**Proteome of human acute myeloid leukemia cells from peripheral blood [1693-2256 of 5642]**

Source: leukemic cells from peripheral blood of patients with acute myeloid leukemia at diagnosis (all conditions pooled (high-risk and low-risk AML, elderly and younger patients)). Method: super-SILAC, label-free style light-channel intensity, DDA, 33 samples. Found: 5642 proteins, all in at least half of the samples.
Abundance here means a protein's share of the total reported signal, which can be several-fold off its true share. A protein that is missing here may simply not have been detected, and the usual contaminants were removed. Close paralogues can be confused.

rank	gene	share (ppm)	seen in
1693	SH3GLB1	58	33/33
1694	IST1	58	33/33
1695	WAS	58	33/33
1696	CUL3	57	33/33
1697	CDKN2AIP	57	33/33
1698	HP/HPR	57	30/33
1699	GOT1	57	33/33
1700	ARRB2	57	33/33
1701	ABCD3	57	33/33
1702	LY75	57	33/33
1703	NDUFS8	57	33/33
1704	NDUFV3	57	33/33
1705	CNP	57	33/33
1706	TRRAP	57	33/33
1707	SNX27	56	33/33
1708	GMIP	56	33/33
1709	KPNA6	56	33/33
1710	BLMH	56	33/33
1711	ACP1	56	33/33
1712	PDCD5	56	33/33
1713	SEC23B	56	33/33
1714	PHPT1	56	33/33
1715	TNPO3	56	33/33
1716	PNPT1	56	33/33
1717	RAP2B	56	33/33
1718	SMC2	56	33/33
1719	PES1	56	33/33
1720	P4HA1	56	33/33
1721	RBM17	56	33/33
1722	TP53BP1	56	33/33
1723	LRPAP1	56	33/33
1724	SPTA1	56	24/33
1725	RBP4	56	33/33
1726	NUP153	55	33/33
1727	PUM3	55	33/33
1728	PDE12	55	33/33
1729	PPM1F	55	32/33
1730	CUL4A	55	33/33
1731	GFM1	55	33/33
1732	NDUFS5	55	33/33
1733	ARFGEF1	55	33/33
1734	ARL8A	55	33/33
1735	SEC23IP	55	33/33
1736	PIGS	55	33/33
1737	HK2	55	33/33
1738	ASPH	55	33/33
1739	POLD1	55	33/33
1740	PPP1R12A	54	33/33
1741	TLR2	54	33/33
1742	RER1	54	33/33
1743	TCIRG1	54	33/33
1744	CD9	54	29/33
1745	TRIO	54	33/33
1746	LARP7	54	33/33
1747	RFC3	54	33/33
1748	MKI67	54	33/33
1749	G3BP2	54	33/33
1750	SORL1	54	33/33
1751	OAT	54	33/33
1752	SNRPB2	54	33/33
1753	MFSD10	54	33/33
1754	MDN1	54	33/33
1755	ALAD	53	33/33
1756	MTA1	53	33/33
1757	MAP2K3	53	33/33
1758	ADNP	53	33/33
1759	BZW2	53	33/33
1760	XPO5	53	33/33
1761	ADRM1	53	33/33
1762	UBAP2L	53	33/33
1763	AHCYL1	53	33/33
1764	STAT2	53	33/33
1765	TIMM50	53	33/33
1766	PPIF	53	33/33
1767	RCOR1	53	33/33
1768	EIF2B1	53	33/33
1769	UFM1	53	33/33
1770	KPNA3	53	33/33
1771	TERF2IP	53	33/33
1772	PTDSS1	53	33/33
1773	TAP2	53	33/33
1774	RBM15	53	33/33
1775	PIK3R4	52	33/33
1776	PFDN5	52	33/33
1777	HMBS	52	33/33
1778	ZRANB2	52	33/33
1779	CBFB	52	33/33
1780	WDR36	52	33/33
1781	BPNT1	52	33/33
1782	ANKRD44	52	33/33
1783	PSMB7	52	33/33
1784	SULT1A1/SULT1A2	52	33/33
1785	PLOD3	52	33/33
1786	TRA2A	52	33/33
1787	SNX1	52	33/33
1788	LAS1L	51	33/33
1789	TAOK3	51	33/33
1790	POLR2C	51	33/33
1791	RCSD1	51	33/33
1792	MYCBP2	51	33/33
1793	SPTLC2	51	33/33
1794	LGALS3	51	32/33
1795	ECHDC1	51	33/33
1796	SF3B5	51	33/33
1797	LYPLA2	51	33/33
1798	PTPN11	51	33/33
1799	EIF2AK2	51	33/33
1800	ARHGEF10L	51	33/33
1801	VAMP7	51	33/33
1802	LAMTOR3	51	33/33
1803	CARS1	51	33/33
1804	MDC1	51	33/33
1805	DPM1	51	33/33
1806	GIT2	51	33/33
1807	KLC1	50	33/33
1808	CYFIP1	50	33/33
1809	ALDH3A2	50	33/33
1810	NIPBL	50	33/33
1811	PARVG	50	33/33
1812	WDFY1	50	33/33
1813	WBP11	50	33/33
1814	VIRMA	50	33/33
1815	SEH1L	50	33/33
1816	CTR9	50	33/33
1817	CDK5RAP3	50	33/33
1818	PPP1CB	50	33/33
1819	CHTOP	50	33/33
1820	SEL1L	50	33/33
1821	TM9SF4	50	33/33
1822	MRPS27	50	33/33
1823	CTBP2	50	33/33
1824	WASHC2A	50	33/33
1825	LSM6	50	33/33
1826	ATPAF1	49	33/33
1827	NUP54	49	33/33
1828	SLC25A10	49	33/33
1829	OTULINL	49	33/33
1830	OSBP	49	33/33
1831	HTATSF1	49	33/33
1832	ANAPC2	49	33/33
1833	GATAD2A	49	33/33
1834	ARF5	49	33/33
1835	SYPL1	49	33/33
1836	COQ8A	49	33/33
1837	CD180	49	30/33
1838	CDC73	49	33/33
1839	EEFSEC	49	33/33
1840	GNL3	48	33/33
1841	ABI1	48	33/33
1842	STAT6	48	33/33
1843	RP2	48	33/33
1844	TLR9	48	32/33
1845	NCOA5	48	33/33
1846	PDXK	48	33/33
1847	MOSPD2	48	33/33
1848	DR1	48	33/33
1849	FES	48	33/33
1850	CASP3	48	33/33
1851	NAGA	48	33/33
1852	H6PD	48	33/33
1853	RPS27	48	33/33
1854	CLTB	48	33/33
1855	TMX3	48	33/33
1856	KDM4B	48	33/33
1857	MTOR	47	33/33
1858	RNF40	47	33/33
1859	RNASEH2B	47	33/33
1860	QDPR	47	33/33
1861	CHMP4B	47	33/33
1862	CRNKL1	47	33/33
1863	PPIL1	47	33/33
1864	NELFB	47	33/33
1865	EML4	47	33/33
1866	CAMK2G	47	33/33
1867	NDRG1	47	33/33
1868	DNPEP	47	33/33
1869	CEP164	47	32/33
1870	RPP40	47	32/33
1871	ILKAP	47	33/33
1872	ATG3	47	33/33
1873	ADH7	47	32/33
1874	PAFAH1B3	47	33/33
1875	TBRG4	47	33/33
1876	GPX4	47	33/33
1877	REEP5	47	33/33
1878	RNASEH2A	47	33/33
1879	XAB2	47	33/33
1880	BCCIP	46	33/33
1881	APAF1	46	33/33
1882	WDR75	46	33/33
1883	MICOS13	46	33/33
1884	PPP1R10	46	33/33
1885	RBM26	46	33/33
1886	ITGA5	46	33/33
1887	TSFM	46	33/33
1888	C4B	46	32/33
1889	FNTA	46	33/33
1890	PWP2	46	33/33
1891	MTX2	46	33/33
1892	SRSF5	46	33/33
1893	PTCD3	46	33/33
1894	CDK13	46	33/33
1895	CLPB	46	33/33
1896	AARS2	46	33/33
1897	SCAF4	46	33/33
1898	ZC3H4	46	33/33
1899	TMA7	46	33/33
1900	USP13	46	33/33
1901	SMARCA4	46	33/33
1902	RRP1B	46	33/33
1903	ATG7	45	33/33
1904	SMS	45	33/33
1905	TIA1	45	33/33
1906	ARPC5L	45	33/33
1907	NPM3	45	33/33
1908	MAGT1	45	33/33
1909	PIK3CD	45	33/33
1910	MOB1A/MOB1B	45	33/33
1911	CHMP5	45	33/33
1912	SMNDC1	45	33/33
1913	ADD3	45	33/33
1914	PTPRJ	45	32/33
1915	ACOT13	45	33/33
1916	RANBP3	45	33/33
1917	SIRPA	45	33/33
1918	TBC1D15	45	33/33
1919	PUS1	45	33/33
1920	BDH1	45	33/33
1921	SGTA	45	33/33
1922	PLPBP	45	33/33
1923	KDM3B	45	33/33
1924	RB1	44	33/33
1925	TBL2	44	33/33
1926	IMPDH1	44	33/33
1927	POLR2H	44	33/33
1928	ROCK1	44	33/33
1929	PGRMC2	44	33/33
1930	POLR1A	44	33/33
1931	COMMD3	44	33/33
1932	SNTB1	44	33/33
1933	SWAP70	44	33/33
1934	COQ9	44	33/33
1935	FDFT1	44	33/33
1936	POSTN	44	33/33
1937	TMSB10	44	32/33
1938	WDR18	44	33/33
1939	ATE1	44	33/33
1940	DDX24	44	33/33
1941	AP2S1	44	33/33
1942	CPNE2	44	32/33
1943	PLD3	44	33/33
1944	FAHD1	44	33/33
1945	MGST2	44	33/33
1946	GLRX	43	33/33
1947	NDUFB11	43	33/33
1948	S100A12	43	26/33
1949	SAFB2	43	33/33
1950	VPS16	43	33/33
1951	GGCT	43	33/33
1952	MRPL37	43	33/33
1953	ELF1	43	33/33
1954	NOC2L	43	33/33
1955	RTF1	43	33/33
1956	RFC2	43	33/33
1957	PPP4R3A	43	33/33
1958	MPG	43	33/33
1959	KIF2A	43	33/33
1960	GORASP2	43	33/33
1961	FKBP8	43	33/33
1962	ALOX5	43	32/33
1963	SELENOF	43	33/33
1964	WDR43	43	33/33
1965	HLA-C	43	33/33
1966	VPS35L	43	33/33
1967	TOLLIP	42	33/33
1968	SPRYD4	42	33/33
1969	PYM1	42	33/33
1970	DMAC2L	42	33/33
1971	ITPA	42	33/33
1972	FLI1	42	33/33
1973	GOLGB1	42	33/33
1974	ERAP2	42	27/33
1975	MPI	42	33/33
1976	NUP37	42	33/33
1977	TRNT1	42	33/33
1978	BABAM2	42	33/33
1979	MGST3	42	33/33
1980	CLIC4	42	33/33
1981	SEC61B	42	33/33
1982	SEC62	42	33/33
1983	STAB1	42	33/33
1984	HCK	42	33/33
1985	IFI30	42	28/33
1986	ARF6	42	33/33
1987	GNAQ	42	33/33
1988	HTRA2	42	33/33
1989	SLC25A22	42	33/33
1990	LACTB	42	33/33
1991	IPO9	42	33/33
1992	SLC2A3/SLC2A14	42	33/33
1993	COASY	42	33/33
1994	RAB44	42	31/33
1995	BAZ1A	42	33/33
1996	FBXO38	42	33/33
1997	PCCA	42	33/33
1998	DEF6	42	33/33
1999	USP48	42	33/33
2000	ACSF2	41	33/33
2001	TOM1	41	33/33
2002	RFC5	41	33/33
2003	BAG6	41	33/33
2004	MAN2C1	41	33/33
2005	RASGRP2	41	33/33
2006	CD38	41	33/33
2007	MFAP1	41	33/33
2008	MRPL11	41	33/33
2009	GABPA	41	33/33
2010	LPXN	41	33/33
2011	COQ5	41	33/33
2012	ELOB	41	33/33
2013	DHX30	41	33/33
2014	PRPSAP2	41	33/33
2015	POFUT1	41	33/33
2016	HEBP1	41	33/33
2017	DFFA	41	33/33
2018	GOLPH3	41	33/33
2019	FGB	41	25/33
2020	TBCB	41	33/33
2021	TMED4	41	33/33
2022	AGA	41	33/33
2023	UFC1	41	33/33
2024	ETV6	41	33/33
2025	PPP5C	41	33/33
2026	CPVL	41	29/33
2027	ITGAX	41	33/33
2028	ACBD3	41	33/33
2029	EPB41	40	33/33
2030	RCN2	40	33/33
2031	GHITM	40	33/33
2032	NIFK	40	33/33
2033	MRTO4	40	33/33
2034	POLDIP2	40	33/33
2035	PDAP1	40	33/33
2036	PPIL4	40	33/33
2037	NDUFA12	40	33/33
2038	COMP	40	33/33
2039	ACTR1B	40	33/33
2040	NUP188	40	33/33
2041	YARS2	40	33/33
2042	IL16	40	32/33
2043	UTRN	40	33/33
2044	PPP6R1	40	33/33
2045	PPCS	40	33/33
2046	GALNT2	40	33/33
2047	ZC3H11A	40	33/33
2048	PLAA	40	33/33
2049	DCTN3	40	33/33
2050	OGFR	40	33/33
2051	CEBPZ	40	33/33
2052	SPCS1	40	33/33
2053	SNAP23	40	33/33
2054	VBP1	39	33/33
2055	PGAM5	39	33/33
2056	RRP1	39	33/33
2057	PLOD1	39	33/33
2058	EPS15L1	39	33/33
2059	TOR4A	39	32/33
2060	EP300	39	33/33
2061	DCK	39	33/33
2062	ITGA4	39	33/33
2063	AGO1	39	33/33
2064	PIK3AP1	39	33/33
2065	PRPF38B	39	33/33
2066	PHF6	39	33/33
2067	ATXN2L	39	33/33
2068	USP24	39	33/33
2069	CLPP	39	33/33
2070	CUL1	39	33/33
2071	NUP88	39	33/33
2072	PPP4C	39	33/33
2073	ANKFY1	39	33/33
2074	CUL2	39	33/33
2075	NLN	39	33/33
2076	POLR1C	39	33/33
2077	MRPL1	39	33/33
2078	PURA	39	33/33
2079	PGRMC1	39	33/33
2080	GNG5	39	33/33
2081	NDUFA6	38	33/33
2082	THOC5	38	33/33
2083	RMDN1	38	33/33
2084	ARGLU1	38	33/33
2085	PPIH	38	33/33
2086	ALDH3B1	38	33/33
2087	WASF2	38	33/33
2088	GIMAP1	38	32/33
2089	CARHSP1	38	33/33
2090	C11orf54	38	33/33
2091	COL1A1	38	33/33
2092	UBLCP1	38	33/33
2093	MRPL15	38	33/33
2094	SMAP2	38	33/33
2095	DPYD	38	33/33
2096	DENR	38	33/33
2097	SLC25A13	38	33/33
2098	POGZ	38	33/33
2099	MCMBP	38	33/33
2100	PCYOX1L	38	33/33
2101	EEF1E1	38	33/33
2102	NDUFS7	38	33/33
2103	IKZF1	38	33/33
2104	EBNA1BP2	38	33/33
2105	NECAP2	38	33/33
2106	IKBKB	38	33/33
2107	LYPLAL1	38	33/33
2108	DIDO1	37	33/33
2109	SLC35A4	37	33/33
2110	RBBP5	37	33/33
2111	PIGT	37	33/33
2112	PAF1	37	33/33
2113	CD63	37	33/33
2114	IDE	37	33/33
2115	MAVS	37	33/33
2116	HVCN1	37	33/33
2117	TXNDC17	37	33/33
2118	NRDC	37	33/33
2119	ATP5F1EP2/ATP5F1E	37	33/33
2120	LANCL1	37	33/33
2121	P3H1	37	33/33
2122	UCHL3	37	33/33
2123	IFI35	37	33/33
2124	RRS1	37	33/33
2125	RAB9A	37	33/33
2126	TIPRL	37	33/33
2127	PDHX	37	33/33
2128	PCCB	37	33/33
2129	HDHD2	37	33/33
2130	CRLF3	37	33/33
2131	NBEAL2	37	33/33
2132	PPIE	36	33/33
2133	PRRC1	36	33/33
2134	GTF3C1	36	33/33
2135	LAMTOR5	36	33/33
2136	FDXR	36	33/33
2137	PAPOLA	36	33/33
2138	ACSF3	36	33/33
2139	METTL3	36	33/33
2140	FAM136A	36	33/33
2141	LPCAT3	36	33/33
2142	MMS19	36	33/33
2143	USP10	36	33/33
2144	DDX41	36	33/33
2145	DAP3	36	33/33
2146	UBXN1	36	33/33
2147	UBXN7	36	33/33
2148	AMPD2	36	33/33
2149	WDR26	36	33/33
2150	INTS1	36	33/33
2151	BRCC3	36	33/33
2152	DNAJC11	36	33/33
2153	SDCBP	36	33/33
2154	NOC3L	36	33/33
2155	SEC16A	36	33/33
2156	RAB4B	36	33/33
2157	NIT1	36	33/33
2158	AHCTF1	36	33/33
2159	STXBP3	36	33/33
2160	EXOC4	36	33/33
2161	FGA	36	26/33
2162	DNTTIP2	36	33/33
2163	TXN2	35	33/33
2164	MAP2K2	35	33/33
2165	SYNGR2	35	33/33
2166	RAB35	35	33/33
2167	BRI3BP	35	33/33
2168	ARHGAP17	35	33/33
2169	MRPL4	35	33/33
2170	SRPK1	35	33/33
2171	PIN1	35	33/33
2172	NUDCD1	35	33/33
2173	MAPKAP1	35	32/33
2174	GFUS	35	33/33
2175	SNCA	35	29/33
2176	WTAP	35	33/33
2177	COPS5	35	33/33
2178	RAB8B	35	33/33
2179	DSTN	35	33/33
2180	SMPD4	35	33/33
2181	LAMTOR2	35	33/33
2182	CLPX	35	33/33
2183	FN1	35	33/33
2184	DDX47	34	33/33
2185	RPF2	34	33/33
2186	TOR1A	34	33/33
2187	SELENOH	34	33/33
2188	DRAP1	34	33/33
2189	ILVBL	34	33/33
2190	LIPA	34	33/33
2191	TXNRD2	34	33/33
2192	ECI2	34	33/33
2193	HIP1	34	33/33
2194	IAH1	34	33/33
2195	RBM22	34	33/33
2196	GRSF1	34	33/33
2197	NDUFB7	34	33/33
2198	NLRX1	34	33/33
2199	FAM107B	34	33/33
2200	EIF2B5	34	33/33
2201	HEBP2	34	33/33
2202	EMG1	34	33/33
2203	RPIA	34	33/33
2204	MTX1	34	33/33
2205	PSMB5	34	33/33
2206	MSRA	34	33/33
2207	UBE2L6	34	33/33
2208	WAPL	34	33/33
2209	RHOT1	34	33/33
2210	VPS18	34	33/33
2211	BYSL	34	33/33
2212	SDF2L1	34	33/33
2213	NARS2	34	33/33
2214	DBT	34	33/33
2215	HGS	34	33/33
2216	RNF20	34	33/33
2217	VKORC1	34	33/33
2218	TP53RK	33	33/33
2219	LSM5	33	33/33
2220	GEMIN5	33	33/33
2221	TRMT1L	33	33/33
2222	CAVIN2	33	25/33
2223	ARL1	33	33/33
2224	CHD1L	33	33/33
2225	PTRH2	33	33/33
2226	SUMO1	33	33/33
2227	GTF3C4	33	33/33
2228	GBF1	33	33/33
2229	ACADSB	33	33/33
2230	APOB	33	33/33
2231	ZC3H15	33	33/33
2232	EBP	33	33/33
2233	TMA16	33	33/33
2234	GNA13	33	33/33
2235	MRPL44	33	33/33
2236	RAB3GAP2	33	33/33
2237	HNRNPLL	33	33/33
2238	RNF2	33	33/33
2239	GAPVD1	33	33/33
2240	TRAPPC3	33	33/33
2241	CROCC	33	33/33
2242	PRRC2C	33	33/33
2243	MORC3	33	33/33
2244	VPS33A	33	33/33
2245	PDPR	33	33/33
2246	EXOSC2	33	33/33
2247	TMEM167A	33	33/33
2248	PITHD1	33	33/33
2249	PQBP1	33	33/33
2250	RIF1	33	33/33
2251	DYNLRB1	32	33/33
2252	CENPV	32	33/33
2253	NPTN	32	33/33
2254	PDP1	32	33/33
2255	SPTB	32	20/33
2256	VSIR	32	33/33